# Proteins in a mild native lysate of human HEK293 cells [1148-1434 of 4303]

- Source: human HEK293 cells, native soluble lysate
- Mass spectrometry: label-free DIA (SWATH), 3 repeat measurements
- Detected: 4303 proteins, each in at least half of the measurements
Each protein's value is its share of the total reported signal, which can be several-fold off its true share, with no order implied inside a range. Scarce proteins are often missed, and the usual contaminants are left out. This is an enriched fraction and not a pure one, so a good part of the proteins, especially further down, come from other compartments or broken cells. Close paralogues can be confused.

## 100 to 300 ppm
symbol	description	usual_location
A8MWL6	Putative synaptogyrin-2 like protein	membrane
AAAS	Aladin	nucleus and nuclear pore complex
AASS	Alpha-aminoadipic semialdehyde synthase, mitochondrial	mitochondrion
ABHD10	Palmitoyl-protein thioesterase ABHD10, mitochondrial	mitochondrion
ACADSB	Short/branched chain specific acyl-CoA dehydrogenase, mitochondrial	mitochondrion
ACADVL	Very long-chain specific acyl-CoA dehydrogenase, mitochondrial	mitochondrion
ACSL4	Long-chain-fatty-acid--CoA ligase 4	mitochondrion and peroxisome
ACSS1	Acetyl-coenzyme A synthetase 2-like, mitochondrial	mitochondrion
ACTN2	Alpha-actinin-2	cytoplasm and myofibril
AK4	Adenylate kinase 4, mitochondrial	mitochondrion
ALDH1A2	Retinal dehydrogenase 2	cytoplasm
ALDH4A1	Delta-1-pyrroline-5-carboxylate dehydrogenase, mitochondrial	mitochondrion
ALDH5A1	Succinate-semialdehyde dehydrogenase, mitochondrial	mitochondrion
AP1M1	AP-1 complex subunit mu-1	Golgi and cytoplasmic vesicle
ARF4	ADP-ribosylation factor 4	Golgi and membrane
ARF5	ADP-ribosylation factor 5	Golgi and cytoplasm
ARL3	ADP-ribosylation factor-like protein 3	Golgi and cytoplasm
ARPC4	Actin-related protein 2/3 complex subunit 4	cytoplasm and cytoskeleton
ATAD3A	ATPase family AAA domain-containing protein 3A	mitochondrion
ATP13A1	Endoplasmic reticulum transmembrane helix translocase	endoplasmic reticulum
ATP2A3	Sarcoplasmic/endoplasmic reticulum calcium ATPase 3	nucleus and endoplasmic reticulum
ATP5MG	ATP synthase F(0) complex subunit g, mitochondrial	mitochondrion
ATP6AP2	Renin receptor	endoplasmic reticulum and lysosome
ATP6V1E1	V-type proton ATPase subunit E 1	apical cell membrane and cytoplasmic vesicle
ATPAF1	ATP synthase mitochondrial F1 complex assembly factor 1	mitochondrion
BCAT1	Branched-chain-amino-acid aminotransferase, cytosolic	cytoplasm
BCAT2	Branched-chain-amino-acid aminotransferase, mitochondrial	mitochondrion
BLVRB	Flavin reductase (NADPH)	cytoplasm
CADM1	Cell adhesion molecule 1	cell membrane and synapse
CALD1	Caldesmon	cytoplasm and cytoskeleton
CAPN1	Calpain-1 catalytic subunit	cytoplasm and cell membrane
CAPNS1	Calpain small subunit 1	cytoplasm and cell membrane
CAPRIN1	Caprin-1	cytoplasm and cytoplasmic ribonucleoprotein granule
CARS1	Cysteine--tRNA ligase, cytoplasmic	cytoplasm
CARS2	Probable cysteine--tRNA ligase, mitochondrial	mitochondrion
CAST	Calpastatin	
CAVIN3	Caveolae-associated protein 3	cytoplasm and membrane
CCAR1	Cell division cycle and apoptosis regulator protein 1	cytoplasm and perinuclear region
CDC27	Cell division cycle protein 27 homolog	nucleus and cytoplasm
CDK5RAP3	CDK5 regulatory subunit-associated protein 3	endoplasmic reticulum and cytoplasm
CHCHD3	MICOS complex subunit MIC19	mitochondrion and cytoplasm
CLINT1	Clathrin interactor 1	cytoplasm and perinuclear region
CLPP	ATP-dependent Clp protease proteolytic subunit, mitochondrial	mitochondrion
CLTB	Clathrin light chain B	cytoplasmic vesicle membrane and membrane
CMBL	Carboxymethylenebutenolidase homolog	cytoplasm and cytosol
COASY	Bifunctional coenzyme A synthase	cytoplasm and mitochondrion
COMT	Catechol O-methyltransferase	cytoplasm and cell membrane
COPE	Coatomer subunit epsilon	cytoplasm and Golgi
COPS5	COP9 signalosome complex subunit 5	cytoplasm and cytosol
COPS8	COP9 signalosome complex subunit 8	cytoplasm and nucleus
COQ8A	Atypical kinase COQ8A, mitochondrial	mitochondrion
COTL1	Coactosin-like protein	cytoplasm and cytoskeleton
COX7A2	Cytochrome c oxidase subunit 7A2, mitochondrial	mitochondrion
CSNK2B	Casein kinase II subunit beta	nucleus
CTSC	Dipeptidyl peptidase 1	lysosome
CUL1	Cullin-1	
CUL2	Cullin-2	nucleus
CUL3	Cullin-3	nucleus and Golgi
CUL4B	Cullin-4B	cytoplasm and nucleus
CUTA	Protein CutA	
CYB5A	Cytochrome b5	endoplasmic reticulum and microsome membrane
CYCS	Cytochrome c	mitochondrion
CYP51A1	Lanosterol 14-alpha demethylase	endoplasmic reticulum and microsome membrane
CYRIB	CYFIP-related Rac1 interactor B	membrane and mitochondrion
DAP3	Small ribosomal subunit protein mS29	mitochondrion
DAZAP1	DAZ-associated protein 1	cytoplasm and nucleus
DBNL	Drebrin-like protein	cytoplasm and cytoskeleton
DCAF7	DDB1- and CUL4-associated factor 7	cytoplasm and nucleus
DCTN3	Dynactin subunit 3	cytoplasm and cytoskeleton
DDI2	Protein DDI1 homolog 2	cytoplasm and cytosol
DDX23	Probable ATP-dependent RNA helicase DDX23	nucleus and chromosome
DDX3X	ATP-dependent RNA helicase DDX3X	cell membrane and nucleus
DHFR	Dihydrofolate reductase	mitochondrion and cytoplasm
DNAJB11	DnaJ homolog subfamily B member 11	endoplasmic reticulum
DNAJC11	DnaJ homolog subfamily C member 11	mitochondrion
DNAJC3	DnaJ homolog subfamily C member 3	endoplasmic reticulum
DNAJC9	DnaJ homolog subfamily C member 9	nucleus and cytoplasm
DNM2	Dynamin-2	cytoplasm and cytoskeleton
DPM1	Dolichol-phosphate mannosyltransferase subunit 1	endoplasmic reticulum
DRG2	Developmentally-regulated GTP-binding protein 2	nucleus and cytoplasm
DSTN	Destrin	
EDC4	Enhancer of mRNA-decapping protein 4	cytoplasm and p-body
EEF1A1	Elongation factor 1-alpha 1	cytoplasm and nucleus
EEF1E1	Eukaryotic translation elongation factor 1 epsilon-1	cytoplasm and cytosol
EHHADH	Peroxisomal bifunctional enzyme	peroxisome
EIF2A	Eukaryotic translation initiation factor 2A	
EIF2B1	Translation initiation factor eIF2B subunit alpha	cytoplasm and cytosol
EIF2B3	Translation initiation factor eIF2B subunit gamma	cytoplasm and cytosol
EIF2S3B	Eukaryotic translation initiation factor 2 subunit 3B	
EIF4G3	Eukaryotic translation initiation factor 4 gamma 3	
ELP1	Elongator complex protein 1	cytoplasm and nucleus
EMC2	ER membrane protein complex subunit 2	endoplasmic reticulum
EPB41	Protein 4.1	cytoplasm and cytoskeleton
EPS15L1	Epidermal growth factor receptor substrate 15-like 1	cell membrane and nucleus
EWSR1	RNA-binding protein EWS	nucleus and cytoplasm
FAF1	FAS-associated factor 1	nucleus
FAF2	FAS-associated factor 2	cytoplasm and lipid droplet
FHL1	Four and a half LIM domains protein 1	cytoplasm and nucleus
FLII	Protein flightless-1 homolog	nucleus and cytoplasm
FUCA2	Plasma alpha-L-fucosidase	secreted
FUS	RNA-binding protein FUS	nucleus
GALNT2	Polypeptide N-acetylgalactosaminyltransferase 2	Golgi and secreted
GBF1	Golgi-specific brefeldin A-resistance guanine nucleotide exchange factor 1	Golgi and endoplasmic reticulum
GEMIN5	Gem-associated protein 5	nucleus and nucleoplasm
GET3	ATPase GET3	cytoplasm and endoplasmic reticulum
GGCT	Gamma-glutamylcyclotransferase	
GLUL	Glutamine synthetase	cytoplasm and cytosol
GPKOW	G-patch domain and KOW motifs-containing protein	nucleus
GRHPR	Glyoxylate reductase/hydroxypyruvate reductase	
GSPT1	Eukaryotic peptide chain release factor GTP-binding subunit ERF3A	
HAT1	Histone acetyltransferase type B catalytic subunit	nucleus and mitochondrion
HDDC2	5'-deoxynucleotidase HDDC2	
HDHD5	Haloacid dehalogenase-like hydrolase domain-containing 5	
HEBP2	Heme-binding protein 2	cytoplasm and mitochondrion
HELLS	Lymphoid-specific helicase	nucleus
HGS	Hepatocyte growth factor-regulated tyrosine kinase substrate	cytoplasm and early endosome membrane
HIBCH	3-hydroxyisobutyryl-CoA hydrolase, mitochondrial	mitochondrion
HSPA14	Heat shock 70 kDa protein 14	cytoplasm and cytosol
HSPA1L	Heat shock 70 kDa protein 1-like	
HSPBP1	Hsp70-binding protein 1	
IDI1	Isopentenyl-diphosphate Delta-isomerase 1	peroxisome
IGF2R	Cation-independent mannose-6-phosphate receptor	Golgi and endosome membrane
ILVBL	2-hydroxyacyl-CoA lyase 2	endoplasmic reticulum
IMPA1	Inositol monophosphatase 1	cytoplasm
IRF2BP2	Interferon regulatory factor 2-binding protein 2	cytoplasm and nucleus
ITPA	Inosine triphosphate pyrophosphatase	cytoplasm
KIF2A	Kinesin-like protein KIF2A	cytoplasm and cytoskeleton
KLC2	Kinesin light chain 2	cytoplasm and cytoskeleton
LANCL1	Glutathione S-transferase LANCL1	cytoplasm and cell membrane
LMNA	Prelamin-A/C	nucleus and nucleoplasm
LRPAP1	Alpha-2-macroglobulin receptor-associated protein	rough endoplasmic reticulum lumen and endoplasmic reticulum
LSM3	U6 snRNA-associated Sm-like protein LSm3	nucleus
LSS	Lanosterol synthase	endoplasmic reticulum
LUC7L3	Luc7-like protein 3	nucleus
M6PR	Cation-dependent mannose-6-phosphate receptor	lysosome
MAP2K1	Dual specificity mitogen-activated protein kinase kinase 1	cytoplasm and cytoskeleton
MAP2K2	Dual specificity mitogen-activated protein kinase kinase 2	cytoplasm and membrane
MARK2	Serine/threonine-protein kinase MARK2	cell membrane and cytoplasm
MDN1	Midasin	nucleus and nucleolus
MIPEP	Mitochondrial intermediate peptidase	mitochondrion
MOGS	Mannosyl-oligosaccharide glucosidase	endoplasmic reticulum
MRE11	Double-strand break repair protein MRE11	nucleus and chromosome
MRI1	Methylthioribose-1-phosphate isomerase	nucleus and cytoplasm
MRPL37	Large ribosomal subunit protein mL37	mitochondrion
MRPS23	Small ribosomal subunit protein mS23	mitochondrion
MRPS27	Small ribosomal subunit protein mS27	cytoplasm and mitochondrion
MRPS7	Small ribosomal subunit protein uS7m	mitochondrion
MRTO4	mRNA turnover protein 4 homolog	nucleus and nucleolus
MTA2	Metastasis-associated protein MTA2	nucleus
MTHFD2	Bifunctional methylenetetrahydrofolate dehydrogenase/cyclohydrolase, mitochondrial	mitochondrion
MTPN	Myotrophin	cytoplasm and nucleus
MYCBP2	E3 ubiquitin-protein ligase MYCBP2	nucleus and cell projection
MYH14	Myosin-14	
NAE1	NEDD8-activating enzyme E1 regulatory subunit	cell membrane
NAPA	Alpha-soluble NSF attachment protein	cell membrane
NCAPH	Condensin complex subunit 2	nucleus and cytoplasm
NDRG3	Protein NDRG3	
NDUFA5	NADH dehydrogenase [ubiquinone] 1 alpha subcomplex subunit 5	mitochondrion
NDUFA9	NADH dehydrogenase [ubiquinone] 1 alpha subcomplex subunit 9, mitochondrial	mitochondrion
NDUFAF3	NADH dehydrogenase [ubiquinone] 1 alpha subcomplex assembly factor 3	nucleus and mitochondrion
NDUFS8	NADH dehydrogenase [ubiquinone] iron-sulfur protein 8, mitochondrial	mitochondrion
NDUFV2	NADH dehydrogenase [ubiquinone] flavoprotein 2, mitochondrial	mitochondrion
NELFB	Negative elongation factor B	nucleus
NHERF1	Na(+)/H(+) exchange regulatory cofactor NHE-RF1	cytoplasm and apical cell membrane
NMT1	Glycylpeptide N-tetradecanoyltransferase 1	cytoplasm and cytosol
NOLC1	Nucleolar and coiled-body phosphoprotein 1	nucleus and nucleolus
NSDHL	Sterol-4-alpha-carboxylate 3-dehydrogenase, decarboxylating	endoplasmic reticulum and lipid droplet
NUCB2	Nucleobindin-2	Golgi and membrane
NUP214	Nuclear pore complex protein Nup214	nucleus and nuclear pore complex
OGT	UDP-N-acetylglucosamine--peptide N-acetylglucosaminyltransferase 110 kDa subunit	nucleus and cytoplasm
PABPC1	Polyadenylate-binding protein 1	cytoplasm and stress granule
PAPSS1	Bifunctional 3'-phosphoadenosine 5'-phosphosulfate synthase 1	
PBDC1	Protein PBDC1	
PDAP1	28 kDa heat- and acid-stable phosphoprotein	
PDCD10	Programmed cell death protein 10	cytoplasm and Golgi
PDCD6	Programmed cell death protein 6	endoplasmic reticulum and cytoplasmic vesicle
PGAM5	Serine/threonine-protein phosphatase PGAM5, mitochondrial	mitochondrion
PGP	Glycerol-3-phosphate phosphatase	
PGRMC2	Membrane-associated progesterone receptor component 2	membrane and nucleus
PIGR	Polymeric immunoglobulin receptor	cell membrane and secreted
PKN2	Serine/threonine-protein kinase N2	cytoplasm and nucleus
PLAA	Phospholipase A-2-activating protein	nucleus and cytoplasm
POLA1	DNA polymerase alpha catalytic subunit	nucleus and cytoplasm
POLD2	DNA polymerase delta subunit 2	nucleus
POLR2B	DNA-directed RNA polymerase II subunit RPB2	nucleus
PPA2	Inorganic pyrophosphatase 2, mitochondrial	mitochondrion
PPIH	Peptidyl-prolyl cis-trans isomerase H	nucleus and cytoplasm
PPME1	Protein phosphatase methylesterase 1	
PPP2CA	Serine/threonine-protein phosphatase 2A catalytic subunit alpha isoform	cytoplasm and nucleus
PPP2R2A	Serine/threonine-protein phosphatase 2A 55 kDa regulatory subunit B alpha isoform	
PPP2R5D	Serine/threonine-protein phosphatase 2A 56 kDa regulatory subunit delta isoform	cytoplasm and nucleus
PPT1	Palmitoyl-protein thioesterase 1	lysosome and secreted
PRKAR2A	cAMP-dependent protein kinase type II-alpha regulatory subunit	cytoplasm and cell membrane
PRPF6	Pre-mRNA-processing factor 6	nucleus and nucleoplasm
PRPS1	Ribose-phosphate pyrophosphokinase 1	
PRPS1L1	Ribose-phosphate pyrophosphokinase 3	
PSME2	Proteasome activator complex subunit 2	
PUS1	Pseudouridylate synthase 1 homolog	mitochondrion and nucleus
RAB1B	Ras-related protein Rab-1B	cytoplasm and membrane
RAB2B	Ras-related protein Rab-2B	cell membrane and endoplasmic reticulum
RAB6B	Ras-related protein Rab-6B	Golgi and endoplasmic reticulum
RABL6	Rab-like protein 6	cytoplasm and nucleus
RAC1	Ras-related C3 botulinum toxin substrate 1	cell membrane and melanosome
RANBP2	E3 SUMO-protein ligase RanBP2	nucleus and nuclear pore complex
RANBP3	Ran-binding protein 3	cytoplasm and nucleus
RAP1BL	Ras-related protein Rap-1b-like protein	cell membrane and cytoplasm
RAVER1	Ribonucleoprotein PTB-binding 1	nucleus and cytoplasm
RBM10	RNA-binding protein 10	nucleus
RBM4	RNA-binding protein 4	nucleus and nucleolus
RBM8A	RNA-binding protein 8A	nucleus and cytoplasm
REEP5	Receptor expression-enhancing protein 5	endoplasmic reticulum and sarcoplasmic reticulum membrane
RFC2	Replication factor C subunit 2	nucleus
RNF40	E3 ubiquitin-protein ligase BRE1B	nucleus
RPAP3	RNA polymerase II-associated protein 3	
RPL14	Large ribosomal subunit protein eL14	cytoplasm
RPL21	Large ribosomal subunit protein eL21	cytoplasm and cytosol
RPL30	Large ribosomal subunit protein eL30	cytoplasm
RPL32	Large ribosomal subunit protein eL32	cytoplasm
RPL34	Large ribosomal subunit protein eL34	cytoplasm and cytosol
RPL35A	Large ribosomal subunit protein eL33	cytoplasm
RPRD1B	Regulation of nuclear pre-mRNA domain-containing protein 1B	nucleus
RPS24	Small ribosomal subunit protein eS24	cytoplasm and nucleus
RPS27	Small ribosomal subunit protein eS27	cytoplasm and nucleus
RPS6KA3	Ribosomal protein S6 kinase alpha-3	nucleus and cytoplasm
RRM2	Ribonucleoside-diphosphate reductase subunit M2	cytoplasm and nucleus
SAR1A	Small COPII coat GTPase SAR1A	endoplasmic reticulum and Golgi
SARNP	SAP domain-containing ribonucleoprotein	nucleus
SART3	Spliceosome associated factor 3, U4/U6 recycling protein	nucleus and nucleoplasm
SBDS	Ribosome maturation protein SBDS	cytoplasm and nucleus
SCFD1	Sec1 family domain-containing protein 1	cytoplasm and endoplasmic reticulum
SCO1	Protein SCO1 homolog, mitochondrial	mitochondrion
SCRIB	Protein scribble homolog	cell membrane and cell junction
SCRN1	Secernin-1	cytoplasm
SEC61B	Protein transport protein Sec61 subunit beta	endoplasmic reticulum
SEPTIN11	Septin-11	cytoplasm and cytoskeleton
SH3GLB2	Endophilin-B2	cytoplasm
SHMT1	Serine hydroxymethyltransferase, cytosolic	cytoplasm
SHTN1	Shootin-1	perikaryon and cell projection
SKIC3	Superkiller complex protein 3	cytoplasm and nucleus
SKIC8	Superkiller complex protein 8	nucleus and cytoplasm
SLC25A11	Mitochondrial 2-oxoglutarate/malate carrier protein	mitochondrion
SLC25A24	Mitochondrial adenyl nucleotide antiporter SLC25A24	mitochondrion
SLC25A6	ADP/ATP translocase 3	mitochondrion and membrane
SNU13	NHP2-like protein 1	nucleus and nucleolus
SNX1	Sorting nexin-1	endosome membrane and Golgi
SNX6	Sorting nexin-6	early endosome and early endosome membrane
SRRM1	Serine/arginine repetitive matrix protein 1	nucleus
SRSF3	Serine/arginine-rich splicing factor 3	nucleus and cytoplasm
STK26	Serine/threonine-protein kinase 26	cytoplasm and Golgi
SUCLG2	Succinate--CoA ligase [GDP-forming] subunit beta, mitochondrial	mitochondrion
TARS2	Threonine--tRNA ligase, mitochondrial	mitochondrion
TBC1D4	TBC1 domain family member 4	cytoplasm
THOP1	Thimet oligopeptidase	cytoplasm
TIPRL	TIP41-like protein	cytoplasm
TJP2	Tight junction protein 2	cell junction and adherens junction
TM9SF2	Transmembrane 9 superfamily member 2	endosome membrane and Golgi
TM9SF3	Transmembrane 9 superfamily member 3	membrane
TMCO1	Calcium load-activated calcium channel	endoplasmic reticulum and Golgi
TMED5	Transmembrane emp24 domain-containing protein 5	endoplasmic reticulum and Golgi
TMED9	Transmembrane emp24 domain-containing protein 9	endoplasmic reticulum and Golgi
TMEM109	Voltage-gated monoatomic cation channel TMEM109	nucleus and endoplasmic reticulum
TMX3	Protein disulfide-isomerase TMX3	endoplasmic reticulum
TP53BP1	TP53-binding protein 1	nucleus and chromosome
TPD52	Tumor protein D52	
TRAPPC3	Trafficking protein particle complex subunit 3	Golgi and endoplasmic reticulum
TRIM25	E3 ubiquitin/ISG15 ligase TRIM25	cytoplasm and stress granule
TRIM4	E3 ubiquitin-protein ligase TRIM4	cytoplasm
TRMT112	Multifunctional methyltransferase subunit TRM112-like protein	nucleus and nucleoplasm
TSNAX	Translin-associated protein X	cytoplasm and perinuclear region
TUBB3	Tubulin beta-3 chain	cytoplasm and cytoskeleton
TXNDC17	Thioredoxin domain-containing protein 17	cytoplasm
U2AF1	Splicing factor U2AF 35 kDa subunit	nucleus
UBA3	NEDD8-activating enzyme E1 catalytic subunit	
UBE2T	Ubiquitin-conjugating enzyme E2 T	nucleus
UBE2V1	Ubiquitin-conjugating enzyme E2 variant 1	nucleus
UBL4A	Ubiquitin-like protein 4A	cytoplasm and cytosol
UBR5	E3 ubiquitin-protein ligase UBR5	nucleus and cytoplasm
UCHL3	Ubiquitin carboxyl-terminal hydrolase isozyme L3	cytoplasm
UGDH	UDP-glucose 6-dehydrogenase	
USP11	Ubiquitin carboxyl-terminal hydrolase 11	nucleus and cytoplasm
VAPB	Vesicle-associated membrane protein-associated protein B/C	endoplasmic reticulum
VPS25	Vacuolar protein-sorting-associated protein 25	cytoplasm and endosome membrane
VTA1	Vacuolar protein sorting-associated protein VTA1 homolog	cytoplasm and endosome membrane
WBP11	WW domain-binding protein 11	nucleus and cytoplasm
ZMPSTE24	CAAX prenyl protease 1 homolog	endoplasmic reticulum and nucleus
ZNF207	BUB3-interacting and GLEBS motif-containing protein ZNF207	nucleus and chromosome
ZRANB2	Zinc finger Ran-binding domain-containing protein 2	nucleus